== Caenorhabditis elegans ubr-1 (E3 ubiquitin-protein ligase ubr-1) [P91133] ==

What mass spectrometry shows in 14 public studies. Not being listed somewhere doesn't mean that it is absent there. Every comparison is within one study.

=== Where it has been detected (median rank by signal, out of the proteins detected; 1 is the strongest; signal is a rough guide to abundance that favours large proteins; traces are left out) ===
- dauer larva: no. 1300 of 3100 (1 study)
- gravid adult: no. 1900 of 3400 (1 study)
- young adult: no. 2300 of 5200 (2 studies, 2000 to 2700)
- whole animal: no. 2300 of 5000 (3 studies, 2200 to 2400)
- whole body: no. 2900 of 5300 (4 studies, 2500 to 4400)
- whole organism: no. 3000 of 4900 (2 studies, 2300 to 3700)
- L4 larva: no. 3400 of 6000 (1 study)

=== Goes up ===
- insoluble fraction of lysate from non-synchronized hsp-17 deletion Caenorhabditis elegans heated at 37 °C; added Sip1 vs no added chaperone: 3.5x (n=4)

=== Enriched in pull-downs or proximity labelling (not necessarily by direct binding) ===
- antiserum co-immunoprecipitations from lysate of mixed-stage Caenorhabditis elegans worms; Sip1 pull-down vs pre-immune serum control, at 37 °C: quantified only in Sip1 37 °C (n=3)
- antiserum co-immunoprecipitations from lysate of mixed-stage Caenorhabditis elegans worms; Hsp16.2 pull-down vs pre-immune serum control, at 37 °C: quantified only in Hsp16.2 37 °C (n=3)